Dpcd (Protein DPCD), Mus musculus

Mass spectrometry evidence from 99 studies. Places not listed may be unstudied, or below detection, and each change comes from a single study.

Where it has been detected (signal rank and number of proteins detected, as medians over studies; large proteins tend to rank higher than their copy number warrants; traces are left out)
* round spermatids: #1300 of 6100 (2 studies, 1200 to 1400)
* intestine: #2400 of 8000 (1 study)
* oocytes: #1700 of 3600 (2 studies, 1700 to 1800)
* MII oocytes: #2100 of 5200 (2 studies, 2000 to 2200)
* late 1-cell embryo: #2200 of 5200 (2 studies, 2000 to 2300)
* late 2-cell embryo: #2200 of 5200 (2 studies)
* full-grown oocytes: #1900 of 3800 (2 studies, 1800 to 2100)
* femur: #2500 of 6200 (1 study)
* embryonic stem cells: #2600 of 5600 (5 studies, 1600 to 4400)
* Hepa 1-6 cells: #2300 of 4500 (1 study)
* morula: #2400 of 4300 (2 studies, 2200 to 2600)
* brain endothelial cells: #3100 of 7200 (1 study)
* ovary: #3000 of 6900 (2 studies, 1600 to 4400)
* pelvis: #2900 of 6100 (1 study)
* alveolar type 2 cells: #2300 of 3700 (1 study)
* Th2 cells: #3300 of 7200 (1 study)
* N9 microglia: #3100 of 6300 (1 study)
* neuroblastoma tumor: #3600 of 8200 (2 studies, 3400 to 3800)
* testis: #3400 of 7200 (5 studies, 2200 to 4800)
* IMG microglial cells: #3700 of 7700 (2 studies, 3000 to 4400)
* muscle stem cells: #3500 of 6900 (1 study)
* BV-2 cells: #3700 of 7100 (2 studies, 3600 to 3700)
* forearm bone: #3500 of 6400 (1 study)
* tenocytes: #3500 of 6200 (1 study)
* nucleus pulposus: #2900 of 4300 (1 study)
* B16-F10 cells: #3800 of 7400 (1 study)
* posterior presomitic mesoderm: #3800 of 7400 (1 study)
* iKras PDAC cells: #3200 of 5100 (1 study)
* activated splenocytes: #3200 of 5000 (1 study)
* hippocampal neurons: #3900 of 7300 (2 studies, 3700 to 4100)
* anterior presomitic mesoderm: #4000 of 7500 (1 study)
* brain: #4200 of 8300 (5 studies, 3100 to 5200)
* NSC-34 cells: #3700 of 6300 (1 study)
* CD4+ T cells: #3900 of 6900 (2 studies, 3700 to 4000)
* hippocampus: #3800 of 6700 (6 studies, 2400 to 4600)
* cortical astrocytes: #3800 of 6500 (1 study)
* Ba/F3 cells: #3400 of 4900 (1 study)
* cultured microglia: #4100 of 7000 (1 study)
* hematopoietic progenitor cells: #4000 of 6600 (1 study)
* somites: #4300 of 7500 (1 study)
* embryonic fibroblasts: #4500 of 8300 (4 studies, 3300 to 6100)
* embryo head: #4300 of 7400 (1 study)
* LM3 cells: #3800 of 5800 (1 study)
* brown adipose tissue: #4500 of 7900 (1 study)
* blood progenitor cells: #4600 of 8300 (1 study)
* forebrain: #4400 of 7600 (1 study)
* subcutaneous adipose tissue: #4800 of 8700 (1 study)
* visceral adipose tissue: #4800 of 8700 (1 study)
* Th17 cells: #4000 of 6000 (1 study)
* CD8+ T cells: #4500 of 7500 (2 studies, 3600 to 5300)
* MH22a cells: #4100 of 6300 (1 study)
* immortalized bone marrow-derived macrophages: #4100 of 6300 (1 study)
* fibroblasts: #4700 of 7900 (1 study)
* cytotoxic T cells: #4400 of 6800 (2 studies)
* cerebral cortex: #4700 of 7100 (2 studies, 4500 to 4800)
* pluripotent stem cells: #4600 of 7000 (1 study)
* lymph node T cells: #4700 of 7000 (1 study)
* thalamus: #5300 of 8800 (1 study)
* lung fibroblasts: #4800 of 7100 (1 study)
* lung: #5500 of 9100 (3 studies, 5000 to 5800)
* spermatogonia: #5000 of 7300 (1 study)
* striatum: #5600 of 8800 (1 study)
* spinal cord stem cell cultures: #5200 of 7700 (1 study)
* T cells: #5200 of 7400 (1 study)
* thymus: #5500 of 8000 (1 study)
* primary neurons: #6200 of 9200 (1 study)

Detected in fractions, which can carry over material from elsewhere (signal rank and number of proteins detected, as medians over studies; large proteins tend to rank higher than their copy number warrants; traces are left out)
* bone marrow, cytoplasm: #2000 of 8000 (1 study)
* embryonic stem cells, chromatin: #2200 of 7900 (1 study)

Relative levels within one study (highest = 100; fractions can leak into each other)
* BV-2 cells 100, cultured microglia 65, microglia 25
* fractions of neural stem cells: cytosol 100, whole 62, nucleus 31

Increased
* activated vs naive — primary B cells from mouse lymph nodes — quantified only in Activated control (n=3)
* LPS and IL-4 (24 h) vs naive — CD19+ B cells sorted from lymph nodes of adult C57BL/6 mice — 8.7-fold (n=3)
* TLR9 ligand added vs none, in wild-type B cells stimulated with anti-IgM and anti-CD40 — splenic CD23+ B cells from mice, purified and stimulated in vitro — 2.2-fold (n=4)
* TLR9 ligand added vs none, in Rock1 knockout B cells stimulated with anti-IgM and anti-CD40 — splenic CD23+ B cells from mice, purified and stimulated in vitro — 2.1-fold (n=4)
* anti-CD40 (40 h) vs naive — B cells purified from lymph nodes of adult C57BL/6 mice — 3.3-fold (n=3)
* anti-CD40 + IL-4 (40 h) vs naive — B cells purified from lymph nodes of adult C57BL/6 mice — 7.6-fold (n=3)
* anti-IgM (40 h) vs naive — B cells purified from lymph nodes of adult C57BL/6 mice — 12-fold (n=3)
* anti-IgM + anti-CD40 (40 h) vs naive — B cells purified from lymph nodes of adult C57BL/6 mice — 12-fold (n=3); this study has 2 more such comparisons
* 72 h of epiblast-like cell induction vs untreated — mouse embryonic stem cells (E14TG2a) differentiated towards epiblast-like cells — 1.8-fold (n=4)
* serum/LIF steady state vs 2iL ground state — mouse E14Tg2a embryonic stem cells — 1.7-fold (n=3)
* epiblast-like stem cells (72 h) vs 2iL ground state — mouse E14Tg2a embryonic stem cells — 1.7-fold (n=3)
* Pam3CSK4 (100 ng/mL, 6 h) vs untreated — immortalized bone-marrow-derived macrophages from mice — 3.9-fold (n=3)
* extracellular Kdo2-lipid A (1 ng/mL, 24 h) vs untreated — immortalized bone-marrow-derived macrophages from mice — 5.2-fold (n=3)
* transfected Kdo2-lipid A (1 ng/mL, 24 h) vs untreated — immortalized bone-marrow-derived macrophages from mice — 3.7-fold (n=3)
* Pam3CSK4 priming then transfected Kdo2-lipid A vs untreated — immortalized bone-marrow-derived macrophages from mice — 5.7-fold (n=3)
* Pam3CSK4 priming then transfected lipid IVa vs untreated — immortalized bone-marrow-derived macrophages from mice — 5.3-fold (n=3)
* postnatal day 10 vs day 5 — oocytes isolated from mouse ovaries — 1.9-fold (n=6)
* early pachytene vs zygotene spermatocytes — sorted male germ cells from mouse testis — 11-fold (n=3)

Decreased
* Compound 27 Elovl1 inhibitor (5 days) vs vehicle — cytoplasmic fraction of bone marrow cells from INR leukemic mice co-cultured with bone marrow endothelial cells — 1.5-fold (n=3)
* CYLD-deficient vs wild-type, day 3 of reprogramming — mouse embryonic fibroblasts and early iPSC colonies during reprogramming with Yamanaka factors — 2.3-fold (n=3)
* CYLD-deficient vs wild-type, day 4 of reprogramming — mouse embryonic fibroblasts and early iPSC colonies during reprogramming with Yamanaka factors — 2.1-fold (n=3)
* 2i + LIF medium vs serum + LIF medium — 46C mouse embryonic stem cells — 1.5-fold (n=2)
* 4F mini-oocytes (day 21) vs in vivo fully grown oocytes — oocyte-like cells (mini-oocytes) induced in culture from mouse embryonic stem cells vs fully grown oocytes collected from ovaries of mice — 6-fold (n=3)
* 4 weeks vs 1 week of age — spleen of C57BL/6J mice — 1.7-fold (n=10)
* 8 weeks vs 4 weeks of age — spleen of C57BL/6J mice — 2.2-fold (n=10)
* NHWD870 (4 mg/kg, 3 weeks) vs untreated — testis of six-week-old male C57 mice — 1.5-fold (n=3)

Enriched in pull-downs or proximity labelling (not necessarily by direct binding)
* BIN1 isoform 1-TurboID vs cytosolic TurboID proximity labeling — streptavidin pull-downs of TurboID-biotinylated proteins from mouse N2a neuroblastoma cells stably expressing TurboID, labelled with 50 µM biotin for 30 min — 2.5-fold (n=3)

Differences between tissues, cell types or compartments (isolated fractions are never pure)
* nucleus vs whole cell input — mouse neural stem cells — 2-fold lower (n=4)
* nucleus vs cytosol — mouse neural stem cells — 3.2-fold lower (n=4)